I79_013984 (Large ribosomal subunit protein uL15m), Cricetulus griseus

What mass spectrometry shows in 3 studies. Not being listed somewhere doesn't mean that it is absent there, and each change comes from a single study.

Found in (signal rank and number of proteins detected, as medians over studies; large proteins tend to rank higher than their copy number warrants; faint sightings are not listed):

* CHO-K1GS cells | rank 1200 of 4700 (1 study)
* V79 cells | rank 1500 of 2200 (1 study)
* CHO-K1 cells | rank 2600 of 5000 (2 studies, 1700 to 3600)